== Gallus gallus CCNB3 – Cyclin B3 ==

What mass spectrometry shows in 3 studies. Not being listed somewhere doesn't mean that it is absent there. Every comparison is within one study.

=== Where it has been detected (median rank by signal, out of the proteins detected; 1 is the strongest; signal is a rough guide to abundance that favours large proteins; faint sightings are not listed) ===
* DT40 cells | #2600 of 5100 (2 studies, 1300 to 3900)

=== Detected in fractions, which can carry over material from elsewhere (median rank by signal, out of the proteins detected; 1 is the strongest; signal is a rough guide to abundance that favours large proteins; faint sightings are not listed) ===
* DT40 cells, chromatin | #260 of 4200 (1 study)

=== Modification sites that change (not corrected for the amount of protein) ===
* S43 phosphorylation (A0A1L1RLD1): 4 h incubation at 37.8 °C vs diapause — chicken embryos (blastoderm) — 1.3× higher (n=3)